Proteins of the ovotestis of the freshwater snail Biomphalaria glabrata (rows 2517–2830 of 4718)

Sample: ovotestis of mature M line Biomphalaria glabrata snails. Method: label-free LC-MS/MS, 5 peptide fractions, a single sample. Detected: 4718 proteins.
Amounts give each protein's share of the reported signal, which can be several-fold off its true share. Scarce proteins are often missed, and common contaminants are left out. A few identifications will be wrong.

2517. MAGUK p55 subfamily member 6 (A0A2C9JYB9)  22 ppm
2518. Ubiquitin-like modifier-activating enzyme 5 (106078256) [A0A2C9LF93]  22 ppm
2519. MIF4G domain-containing protein (A0A2C9LGX4)  22 ppm
2520. Isochorismatase domain-containing protein (106054417) [A0A2C9JDP6]  22 ppm
2521. DNA-directed RNA polymerase subunit (106061006) [A0A2C9JNA1]  22 ppm
2522. Ubiquitin-like domain-containing protein (106078481) [A0A2C9K227]  22 ppm
2523. Amine oxidase domain-containing protein (A0A2C9L9I9)  22 ppm
2524. EGF-like domain-containing protein (106055037) [A0A2C9LRK2]  22 ppm
2525. Tudor domain-containing protein (106073834) [A0A2C9M2Y3]  22 ppm
2526. Sodium/potassium-transporting ATPase subunit alpha (106058321) [A0A2C9JKZ4]  22 ppm
2527. Alpha-L-fucosidase (106056434) [A0A2C9M6G0]  22 ppm
2528. Cyclin-G-associated kinase (A0A2C9JQC1)  22 ppm
2529. DNA helicase (106065678) [A0A2C9JS27]  22 ppm
2530. DUF4704 domain-containing protein (A0A2C9K5K0)  22 ppm
2531. Protein kinase domain-containing protein (A0A2C9K2U0)  22 ppm
2532. LDLR chaperone MESD (106070774) [A0A2C9M2P5]  22 ppm
2533. 3-dehydrosphinganine reductase (A0A2C9LR52)  22 ppm
2534. PDZ domain-containing protein (A0A2C9LDM3)  22 ppm
2535. C-type lectin domain-containing protein (106059258) [A0A2C9M5S1]  22 ppm
2536. Metallophos domain-containing protein (106070642) [A0A2C9KBC8]  22 ppm
2537. Ig-like domain-containing protein (A0A2C9LYY4)  22 ppm
2538. 5'-nucleotidase (106053533) [A0A2C9K6T0]  22 ppm
2539. Tyrosine-protein kinase (106055738) [A0A2C9JF25]  21 ppm
2540. Arf-GAP with dual PH domain-containing protein 1-like (106069914) [A0A2C9JVL7]  21 ppm
2541. Importin N-terminal domain-containing protein (106055848) [A0A2C9JGA5]  21 ppm
2542. eIF-2B GDP-GTP exchange factor subunit epsilon (106054711) [A0A2C9M6P4]  21 ppm
2543. Fibronectin type-III domain-containing protein (106063600) [A0A2C9LJR6]  21 ppm
2544. PNP_UDP_1 domain-containing protein (106054846) [A0A2C9JEC5]  21 ppm
2545. PITH domain-containing protein (106068936) [A0A2C9JUK9]  21 ppm
2546. Nicotinamide phosphoribosyltransferase (106074111) [A0A2C9JZG7]  21 ppm
2547. Hexosyltransferase (106057136) [A0A2C9M6D8]  21 ppm
2548. Endoglucanase (106054797) [A0A2C9KE22]  21 ppm
2549. GDP-fucose protein O-fucosyltransferase 1 (106067456) [A0A2C9JTD7]  21 ppm
2550. Arf-GAP with coiled-coil, ANK repeat and PH domain-containing protein 2 (A0A2C9KZY6)  21 ppm
2551. Methionine aminopeptidase 2 (106055001) [A0A2C9JEA8]  21 ppm
2552. Fibronectin type-III domain-containing protein (A0A2C9KU05)  21 ppm
2553. Fibronectin type-III domain-containing protein (106054014) [A0A2C9LRF5]  21 ppm
2554. Golgi apparatus protein 1 (106074866) [A0A2C9LPF8]  21 ppm
2555. Phosphagen kinase C-terminal domain-containing protein (106059006) [A0A2C9JLJ2]  21 ppm
2556. long-chain-fatty-acid--CoA ligase (106078407) [A0A2C9K1Z5]  21 ppm
2557. Cadherin domain-containing protein (A0A2C9LU57)  21 ppm
2558. MAM domain-containing protein (106057897) [A0A2C9JKJ9]  21 ppm
2559. Uncharacterized protein (106072103) [A0A2C9KJW5]  21 ppm
2560. Alpha-mannosidase (106061128) [A0A2C9MAZ1]  21 ppm
2561. Sod_Cu domain-containing protein (106051577) [A0A2C9KUU2]  21 ppm
2562. Peroxisomal trans-2-enoyl-CoA reductase (106052394) [A0A2C9LEX8]  21 ppm
2563. TPR_REGION domain-containing protein (106069795) [A0A2C9KT05]  21 ppm
2564. Uncharacterized protein (106068627) [A0A2C9KKI5]  21 ppm
2565. Non-specific serine/threonine protein kinase (106055789) [A0A2C9JF48]  21 ppm
2566. Splicing factor 3B subunit 4 (106078718) [A0A2C9K2D4]  21 ppm
2567. AH domain-containing protein (A0A2C9JXZ9)  21 ppm
2568. E3 ubiquitin-protein ligase (106063936) [A0A2C9M239]  21 ppm
2569. ANK_REP_REGION domain-containing protein (A0A2C9KS30)  21 ppm
2570. Carboxypeptidase (106055217) [A0A2C9KZV6]  21 ppm
2571. Cytochrome P450 (106060826) [A0A2C9JN63]  21 ppm
2572. BAI1-associated protein 3 (106056272) [A0A2C9KCJ2]  21 ppm
2573. Dehydrogenase/reductase SDR family member 12 (106057149) [A0A2C9JJH1]  21 ppm
2574. CRIB domain-containing protein (106061634) [A0A2C9JNV2]  21 ppm
2575. GRIP domain-containing protein (A0A2C9M3D4)  21 ppm
2576. Myosin motor domain-containing protein (106060972) [A0A2C9MA39]  21 ppm
2577. RRM domain-containing protein (A0A2C9M2V2)  21 ppm
2578. EDR1/CTR1/ARMC3-like peptidase-like domain-containing protein (A0A2C9LYK7)  21 ppm
2579. E3 ubiquitin-protein ligase UBR5 (106060436) [A0A2C9JMT6]  21 ppm
2580. PH domain-containing protein (106072165) [A0A2C9M507]  21 ppm
2581. Protein-histidine N-methyltransferase (106067813) [A0A2C9KUH6]  21 ppm
2582. Uncharacterized protein (106070463) [A0A2C9KBV6]  20 ppm
2583. Importin N-terminal domain-containing protein (106078915) [A0A2C9L0R0]  20 ppm
2584. Vacuolar protein sorting-associated protein VTA1 homolog (106078480) [A0A2C9JCI6]  20 ppm
2585. PPIase cyclophilin-type domain-containing protein (106067473) [A0A2C9JTE0]  20 ppm
2586. Uncharacterized protein (106063339) [A0A2C9KX66]  20 ppm
2587. Small ribosomal subunit protein uS15m (106056583) [A0A2C9M4L6]  20 ppm
2588. AAA+ ATPase domain-containing protein (106055954) [A0A2C9K7M4]  20 ppm
2589. non-specific protein-tyrosine kinase (A0A2C9JHV8)  20 ppm
2590. Inositol-3-phosphate synthase (106058000) [A0A2C9JKQ3]  20 ppm
2591. Galectin-related protein 1.1 (A0A1L5BY26)  20 ppm
2592. PH domain-containing protein (A0A2C9LM86)  20 ppm
2593. Globin (A0A2C9KGE7)  20 ppm
2594. Dystrophin (106053267) [A0A2C9KGM6]  20 ppm
2595. Cellulase (106069213) [A0A2C9JUV6]  20 ppm
2596. Complex I-ESSS (106056108) [A0A2C9JGK4]  20 ppm
2597. Carboxypeptidase (106070691) [A0A2C9JWE6]  20 ppm
2598. Uncharacterized protein (106050535) [A0A2C9K461]  20 ppm
2599. SH3 domain-containing protein (106062647) [A0A2C9KUR9]  20 ppm
2600. Centromere/kinetochore protein zw10 homolog (A0A2C9LLF9)  20 ppm
2601. Protein kinase domain-containing protein (A0A2C9KEF7)  20 ppm
2602. C-type lectin-related protein 3 (CREP3) [A0A0K0WUX1]  20 ppm
2603. CCHC-type domain-containing protein (106079093) [A0A2C9K2W4]  20 ppm
2604. FK506-binding protein (A0A2C9KRZ3)  20 ppm
2605. Uncharacterized protein (106063660) [A0A2C9KZD2]  20 ppm
2606. Ig-like domain-containing protein (106050557) [A0A2C9LWA9]  20 ppm
2607. F-box domain-containing protein (A0A2C9KRD6)  20 ppm
2608. SWI/SNF-related matrix-associated actin-dependent regulator of chromatin subfamily A member 5-like (106051202) [A0A2C9K4S9]  20 ppm
2609. PKD domain-containing protein (106060574) [A0A2C9L1W8]  20 ppm
2610. USP domain-containing protein (106073422) [A0A2C9JYU9]  20 ppm
2611. Ras-related protein R-Ras2-like (106057512) [A0A2C9L6E4]  20 ppm
2612. 2-amino-3-carboxymuconate-6-semialdehyde decarboxylase (106067265) [A0A2C9JT87]  20 ppm
2613. Hydrolase_4 domain-containing protein (106078118) [A0A2C9K1P0]  20 ppm
2614. CP-type G domain-containing protein (106060181) [A0A2C9KB05]  20 ppm
2615. RNA helicase (106053744) [A0A2C9K6X6]  20 ppm
2616. UDENN domain-containing protein (106079469) [A0A2C9KA51]  20 ppm
2617. Small ribosomal subunit protein uS9m (106057616) [A0A2C9LX67]  20 ppm
2618. RH1 domain-containing protein (106060848) [A0A2C9JN64]  20 ppm
2619. Cytochrome P450 (A0A2C9K8L7)  20 ppm
2620. Calmodulin-beta-like (106067835) [A0A2C9LKN0]  20 ppm
2621. Vacuolar protein sorting-associated protein 33A (106069917) [A0A2C9JVL4]  20 ppm
2622. Transcription elongation factor SPT5 (106066149) [A0A2C9K858]  20 ppm
2623. Caspase family p20 domain-containing protein (106060604) [A0A182YTS0]  20 ppm
2624. Glutathione synthetase (106079833) [A0A2C9K3G3]  20 ppm
2625. Ephrin_rec_like domain-containing protein (106053774) [A0A2C9K7X9]  20 ppm
2626. Tumor susceptibility gene 101 protein-like (106078154) [A0A2C9KG36]  20 ppm
2627. WD_REPEATS_REGION domain-containing protein (106064304) [A0A2C9L559]  20 ppm
2628. GH18 domain-containing protein (106057969) [A0A2C9KVC3]  20 ppm
2629. Aldedh domain-containing protein (106066412) [A0A2C9LTW4]  19 ppm
2630. Conserved oligomeric Golgi complex subunit 1 (106053340) [A0A2C9LUZ1]  19 ppm
2631. Polypeptide N-acetylgalactosaminyltransferase (106066724) [A0A2C9JSU6]  19 ppm
2632. Gelsolin-like domain-containing protein (106077220) [A0A2C9M2G9]  19 ppm
2633. Aquaporin (A0A2C9LQ51)  19 ppm
2634. GMP_PDE_delta domain-containing protein (106070281) [A0A2C9JVW1]  19 ppm
2635. Multidrug resistance-associated protein 1 (106058874) [A0A2C9JLG0]  19 ppm
2636. Cubilin (A0A2C9KBP9)  19 ppm
2637. Dynein axonemal heavy chain 2 (A0A2C9JP23)  19 ppm
2638. Phosphotransferase (106072665) [A0A2C9JJR0]  19 ppm
2639. EGF-like domain-containing protein (A0A2C9K8N1)  19 ppm
2640. Peripheral plasma membrane protein CASK (A0A2C9KAU6)  19 ppm
2641. Vacuolar protein sorting-associated protein 18 homolog (106054438) [A0A2C9LXL4]  19 ppm
2642. WD_REPEATS_REGION domain-containing protein (106055775) [A0A2C9JFA8]  19 ppm
2643. Poly(A)-specific ribonuclease (A0A182YU97)  19 ppm
2644. Peptidyl-prolyl cis-trans isomerase (106060590) [A0A2C9JN00]  19 ppm
2645. CULLIN_2 domain-containing protein (106059911) [A0A2C9JM96]  19 ppm
2646. TOG domain-containing protein (106063947) [A0A2C9JQQ3]  19 ppm
2647. Parkin coregulated gene protein homolog isoform X1 (A0A2C9JIF0)  19 ppm
2648. Uncharacterized protein (106051432) [A0A2C9LLW3]  19 ppm
2649. Ribosomal_S10 domain-containing protein (106057008) [A0A2C9L8A0]  19 ppm
2650. DUF1394 domain-containing protein (106060073) [A0A2C9LEA6]  19 ppm
2651. Piezo-type mechanosensitive ion channel component (106069340) [A0A2C9JIM2]  19 ppm
2652. Uncharacterized protein (106076163) [A0A2C9M3P9]  19 ppm
2653. DNA replication licensing factor MCM2 (106077295) [A0A2C9K1B1]  19 ppm
2654. CNNM transmembrane domain-containing protein (106053150) [A0A2C9K6E5]  19 ppm
2655. PKS_ER domain-containing protein (106066806) [A0A2C9JSX5]  19 ppm
2656. IST1 homolog (106051278) [A0A2C9KHJ4]  19 ppm
2657. Uncharacterized protein (106063566) [A0A2C9JQC0]  19 ppm
2658. WD_REPEATS_REGION domain-containing protein (106056800) [A0A2C9JIV4]  19 ppm
2659. C2H2-type domain-containing protein (A0A2C9K131)  19 ppm
2660. DNA helicase (106072150) [A0A2C9JXN3]  19 ppm
2661. adenylate kinase (A0A2C9JDT6)  19 ppm
2662. KASH domain-containing protein (106061409) [A0A2C9KUI1]  19 ppm
2663. Uncharacterized protein (106064575) [A0A2C9LRE8]  19 ppm
2664. C-type lectin domain-containing protein (106071312) [A0A2C9KT65]  19 ppm
2665. Uncharacterized protein (106050403) [A0A2C9M7K8]  19 ppm
2666. Mitochondria-eating protein (106061457) [A0A2C9KLZ8]  19 ppm
2667. SAP domain-containing protein (106058905) [A0A2C9KYP3]  19 ppm
2668. Density-regulated protein (106056171) [A0A2C9JGT0]  19 ppm
2669. Uncharacterized protein (106070889) [A0A2C9LR12]  19 ppm
2670. Metallophos domain-containing protein (106070647) [A0A2C9KB73]  19 ppm
2671. Uncharacterized protein (A0A2C9KDG9)  19 ppm
2672. Carbonic anhydrase (106057207) [A0A2C9K935]  19 ppm
2673. Non-specific serine/threonine protein kinase (106070126) [A0A2C9JIR3]  19 ppm
2674. Uncharacterized protein (106069430) [A0A2C9LWX9]  19 ppm
2675. AMP-binding domain-containing protein (106051802) [A0A2C9LTM8]  19 ppm
2676. Ciliogenesis-associated TTC17-interacting protein (106070013) [A0A2C9JVR5]  19 ppm
2677. EF-hand domain-containing protein (106068363) [A0A2C9JU23]  19 ppm
2678. LIM zinc-binding domain-containing protein (A0A2C9JNK8)  19 ppm
2679. ZZ-type domain-containing protein (106054759) [A0A2C9LRJ6]  18 ppm
2680. Uncharacterized protein (106051443) [A0A2C9LB57]  18 ppm
2681. E3 ubiquitin-protein ligase (106068453) [A0A2C9JU47]  18 ppm
2682. P/Homo B domain-containing protein (A0A2C9K294)  18 ppm
2683. PWI domain-containing protein (106073273) [A0A2C9JYQ1]  18 ppm
2684. GDP-Man:Man(1)GlcNAc(2)-PP-Dol alpha-1,3-mannosyltransferase (106061540) [A0A2C9JH27]  18 ppm
2685. AB hydrolase-1 domain-containing protein (106071356) [A0A2C9LPT8]  18 ppm
2686. UBX domain-containing protein (106070850) [A0A2C9JWK8]  18 ppm
2687. Rho-GAP domain-containing protein (106063598) [A0A2C9L1V8]  18 ppm
2688. RNase III domain-containing protein (A0A2C9KAB1)  18 ppm
2689. Ubiquitin carboxyl-terminal hydrolase 39 (106062375) [A0A2C9JFY8]  18 ppm
2690. Asparagine synthetase domain-containing protein (106055238) [A0A2C9LHF1]  18 ppm
2691. ABC transporter domain-containing protein (106061927) [A0A2C9KC40]  18 ppm
2692. PH domain-containing protein (106055678) [A0A2C9KU19]  18 ppm
2693. Cathepsin propeptide inhibitor domain-containing protein (106079666) [A0A2C9K3B9]  18 ppm
2694. Uncharacterized protein (106065042) [A0A2C9KG21]  18 ppm
2695. Protein kinase domain-containing protein (106058308) [A0A2C9L5F8]  18 ppm
2696. WD_REPEATS_REGION domain-containing protein (106063381) [A0A2C9KIV8]  18 ppm
2697. Glutamine amidotransferase-like class 1 domain-containing protein 1 (A0A2C9L858)  18 ppm
2698. Coiled-coil domain-containing protein (106061466) [A0A2C9LQ58]  18 ppm
2699. PDZ domain-containing protein (106057634) [A0A2C9JKB0]  18 ppm
2700. Uncharacterized protein LOC106069171 isoform X3 (106069171) [A0A2C9LE35]  18 ppm
2701. Carboxylic ester hydrolase (106072498) [A0A2C9KBN9]  18 ppm
2702. Uncharacterized protein (106073891) [A0A2C9M6Z1]  18 ppm
2703. Probable RNA-binding protein 46 (A0A2C9JDL2)  18 ppm
2704. Growth factor receptor-bound protein 2 (106059049) [A0A2C9JLK8]  18 ppm
2705. HECT domain-containing protein (106062176) [A0A2C9LR03]  18 ppm
2706. Phosphofurin acidic cluster sorting protein 1-like isoform X1 (A0A2C9KDF8)  18 ppm
2707. Serine/threonine-protein phosphatase 2A activator (106070496) [A0A2C9JW70]  18 ppm
2708. Calcyclin-binding protein (106056776) [A0A2C9KTV3]  18 ppm
2709. Wiskott-Aldrich syndrome protein family member (106068105) [A0A2C9JTW1]  18 ppm
2710. Thioredoxin domain-containing protein 17 (106056180) [A0A2C9JGS1]  18 ppm
2711. Sidoreflexin (106054612) [A0A2C9JDX3]  18 ppm
2712. Mitochondrial carnitine/acylcarnitine carrier protein-like isoform X2 (A0A2C9JCU6)  18 ppm
2713. Uncharacterized protein (106065147) [A0A2C9JHI9]  18 ppm
2714. Uncharacterized protein (106061700) [A0A2C9L8E4]  18 ppm
2715. Uncharacterized protein (A0A2C9KPU4)  18 ppm
2716. Glyco_trans_2-like domain-containing protein (106073501) [A0A2C9JJX5]  18 ppm
2717. DOMON domain-containing protein (106062731) [A0A2C9L5X4]  18 ppm
2718. RanBD1 domain-containing protein (106062980) [A0A2C9KMG4]  18 ppm
2719. Ca2+-activated K+ channel Slowpoke-like C-terminal domain-containing protein (106052618) [A0A2C9K625]  18 ppm
2720. Transmembrane 9 superfamily member (106060987) [A0A2C9JNA7]  18 ppm
2721. BTB domain-containing protein (106050467) [A0A2C9KYT6]  18 ppm
2722. MRP-S28 domain-containing protein (106073275) [A0A2C9LN18]  18 ppm
2723. Afadin (106076921) [A0A2C9KCN0]  18 ppm
2724. ANK_REP_REGION domain-containing protein (106061460) [A0A2C9JNP2]  18 ppm
2725. PUA domain-containing protein (106076327) [A0A2C9JC55]  18 ppm
2726. DNA replication licensing factor MCM7 (MCM7) [A0A2C9K7N9]  18 ppm
2727. Ferroxidase (106051192) [A0A2C9M253]  18 ppm
2728. ATP-binding cassette sub-family B member 6 (A0A2C9K648)  18 ppm
2729. 28S ribosomal protein S31, mitochondrial (106076722) [A0A2C9K134]  18 ppm
2730. EF-hand domain-containing protein (106074030) [A0A2C9JZE7]  18 ppm
2731. VWFA domain-containing protein (106070121) [A0A2C9KC63]  18 ppm
2732. DNA helicase (A0A2C9KAF5)  18 ppm
2733. Uncharacterized protein (106071471) [A0A2C9LS97]  18 ppm
2734. Glycosyl-phosphatidylinositol-specific phospholipase D (106061229) [A0A2C9LJ91]  18 ppm
2735. beta-glucosidase (106064951) [A0A2C9JRH0]  18 ppm
2736. Methyltransferase domain-containing protein (106076167) [A0A2C9JC48]  18 ppm
2737. Nicotinate phosphoribosyltransferase (106058186) [A0A2C9JKT3]  18 ppm
2738. Katanin p60 ATPase-containing subunit A1 (KATNA1) [A0A2C9JPJ5]  18 ppm
2739. Eukaryotic translation initiation factor 4C (106078795) [A0A2C9K2G7]  18 ppm
2740. Fibronectin type-III domain-containing protein (106062290) [A0A2C9KI47]  18 ppm
2741. Uncharacterized protein (106070849) [A0A2C9KRB3]  17 ppm
2742. 3-oxoacyl-[acyl-carrier-protein] synthase (A0A2C9JQ47)  17 ppm
2743. Beta-N-acetylhexosaminidase (106055833) [A0A2C9KK32]  17 ppm
2744. DZF domain-containing protein (106064557) [A0A2C9L3U3]  17 ppm
2745. C-type lectin domain-containing protein (106074980) [A0A2C9KXR1]  17 ppm
2746. Protein O-GlcNAc transferase (106076936) [A0A2C9K147]  17 ppm
2747. Uncharacterized protein (106051029) [A0A2C9L2H5]  17 ppm
2748. Centromere protein J C-terminal domain-containing protein (106080154) [A0A2C9KLP3]  17 ppm
2749. Cation-transporting ATPase (106070338) [A0A2C9JW16]  17 ppm
2750. Not1 domain-containing protein (106070123) [A0A2C9KX85]  17 ppm
2751. Mitochondrial inner membrane protease ATP23 (106053301) [A0A2C9L735]  17 ppm
2752. 2-deoxy-D-ribose 5-phosphate aldolase (106050946) [A0A2C9K4K2]  17 ppm
2753. GHMP_kinases_N domain-containing protein (106070489) [A0A2C9LLH6]  17 ppm
2754. Proteasome assembly chaperone 2 (106055096) [A0A2C9KZT3]  17 ppm
2755. Cleft lip and palate transmembrane protein 1-like protein (A0A2C9LLE4)  17 ppm
2756. AB hydrolase-1 domain-containing protein (106056603) [A0A2C9K8K1]  17 ppm
2757. Transcriptional activator protein Pur-beta-like isoform X4 (106065491) [A0A2C9KGA3]  17 ppm
2758. Ge1_WD40 domain-containing protein (A0A2C9M9B7)  17 ppm
2759. Shootin-1 (106051077) [A0A2C9L188]  17 ppm
2760. Tetraspanin (A0A2C9K6P0)  17 ppm
2761. PB1 domain-containing protein (106054637) [A0A2C9JE00]  17 ppm
2762. Methionine--tRNA ligase, mitochondrial (106052976) [A0A2C9LTP1]  17 ppm
2763. MAM domain-containing protein (A0A2C9K6J2)  17 ppm
2764. EMI domain-containing protein (106079674) [A0A2C9KNV5]  17 ppm
2765. Uncharacterized protein (106053477) [A0A2C9LGY9]  17 ppm
2766. C2 domain-containing protein (A0A2C9LQ14)  17 ppm
2767. Farnesyl pyrophosphate synthase (106058900) [A0A2C9JLG5]  17 ppm
2768. PLAT domain-containing protein (106075176) [A0A2C9K0H5]  17 ppm
2769. SEC7 domain-containing protein (A0A2C9JUM6)  17 ppm
2770. Gamma-cystathionase (106079647) [A0A2C9K3C2]  17 ppm
2771. Uncharacterized protein (106060570) [A0A2C9KT81]  17 ppm
2772. RRM domain-containing protein (106074316) [A0A2C9K8M7]  17 ppm
2773. IFT81_CH domain-containing protein (106050161) [A0A2C9K3X9]  17 ppm
2774. HECT domain-containing protein (106068940) [A0A2C9KEQ7]  17 ppm
2775. SRP54-type proteins GTP-binding domain-containing protein (106051012) [A0A2C9K4M0]  17 ppm
2776. Tropomyosin isoform X19 (A0A2C9K1T5)  17 ppm
2777. Rhodanese domain-containing protein (106070093) [A0A2C9LG27]  17 ppm
2778. COMM domain-containing protein (106057170) [A0A2C9JJH4]  17 ppm
2779. WHEP-TRS domain-containing protein (106069233) [A0A2C9L9S0]  17 ppm
2780. H15 domain-containing protein (106052378) [A0A2C9K5S1]  17 ppm
2781. Tubulin gamma chain (106058593) [A0A2C9JL76]  17 ppm
2782. BTB domain-containing protein (106078758) [A0A2C9KHY8]  17 ppm
2783. USP domain-containing protein (A0A2C9JXG6)  17 ppm
2784. C2HC/C3H-type domain-containing protein (106055959) [A0A2C9JGD3]  17 ppm
2785. Fucosyltransferase (106063328) [A0A2C9L7M2]  17 ppm
2786. Fibrinogen related protein 12.1 (FREP12.1) [Q86H03]  17 ppm
2787. HTH La-type RNA-binding domain-containing protein (A0A2C9KL31)  17 ppm
2788. Uncharacterized protein (106080011) [A0A2C9LCP2]  17 ppm
2789. EF-hand domain-containing protein D2-like (106079219) [A0A2C9K2Z6]  17 ppm
2790. Dimethylaniline monooxygenase (106061790) [A0A2C9JP19]  17 ppm
2791. DUF1794 domain-containing protein (106063474) [A0A2C9LZS9]  17 ppm
2792. DUF4476 domain-containing protein (106079538) [A0A2C9KDB5]  17 ppm
2793. Uncharacterized protein (106069432) [A0A2C9JV35]  17 ppm
2794. Mitogen-activated protein kinase (A0A2C9K7V5)  17 ppm
2795. MABP domain-containing protein (106072545) [A0A2C9LN51]  17 ppm
2796. SMC hinge domain-containing protein (106073145) [A0A2C9JYK3]  17 ppm
2797. Chromo domain-containing protein (106071927) [A0A2C9LZ51]  17 ppm
2798. AlbA_2 domain-containing protein (106059093) [A0A2C9M8X7]  17 ppm
2799. Aminotransferase class V domain-containing protein (106074372) [A0A2C9L3S0]  17 ppm
2800. Thioredoxin domain-containing protein (106073380) [A0A182YU61]  17 ppm
2801. Ig-like domain-containing protein (A0A2C9L799)  17 ppm
2802. Copine-3 (106056561) [A0A2C9L2B3]  17 ppm
2803. AMP-binding domain-containing protein (106061283) [A0A2C9LAH4]  17 ppm
2804. ATPase V1 complex subunit H C-terminal domain-containing protein (106064019) [A0A2C9M5X7]  16 ppm
2805. Signal recognition particle 19 kDa protein (106074125) [A0A2C9KKH0]  16 ppm
2806. Death domain-containing protein (106052577) [A0A2C9KG38]  16 ppm
2807. TPR_REGION domain-containing protein (106052290) [A0A2C9K5N8]  16 ppm
2808. Villin-1 (106069305) [A0A2C9KVB8]  16 ppm
2809. Tyrosine-protein kinase (106054578) [A0A2C9JDV9]  16 ppm
2810. Uncharacterized protein (106062690) [A0A2C9LMI8]  16 ppm
2811. EF-hand domain-containing protein (106074029) [A0A2C9JZG1]  16 ppm
2812. XRN_M domain-containing protein (106071149) [A0A2C9KHU4]  16 ppm
2813. NAD(P)-bd_dom domain-containing protein (A0A2C9JDQ8)  16 ppm
2814. WASH_WAHD domain-containing protein (106054996) [A0A2C9JEA9]  16 ppm
2815. Hemagglutinin/amebocyte aggregation factor-like (106054892) [A0A2C9K9R8]  16 ppm
2816. PDZ domain-containing protein (106075291) [A0A2C9KHH7]  16 ppm
2817. Uncharacterized protein (106056965) [A0A2C9KCF3]  16 ppm
2818. Vacuolar protein sorting-associated protein 16 homolog (106057736) [A0A2C9JKH3]  16 ppm
2819. RPB5 homolog (106061391) [A0A2C9JI21]  16 ppm
2820. Cytochrome P450 (106053991) [A0A2C9L2C5]  16 ppm
2821. Uncharacterized protein (106073645) [A0A2C9JZ32]  16 ppm
2822. AH receptor-interacting protein (106055961) [A0A2C9JGD5]  16 ppm
2823. Dimethylaniline monooxygenase (A0A2C9KWF5)  16 ppm
2824. Sugar phosphate phosphatase (106063722) [A0A2C9JQG7]  16 ppm
2825. Ig-like domain-containing protein (106077052) [A0A2C9KVF8]  16 ppm
2826. Uncharacterized protein (106079095) [A0A2C9LAQ2]  16 ppm
2827. DNA helicase (106069890) [A0A2C9JVK5]  16 ppm
2828. ABC transporter domain-containing protein (106074888) [A0A2C9K092]  16 ppm
2829. ANK_REP_REGION domain-containing protein (106054192) [A0A2C9JDB1]  16 ppm
2830. Neuroblastoma-amplified sequence (106074902) [A0A2C9KR62]  16 ppm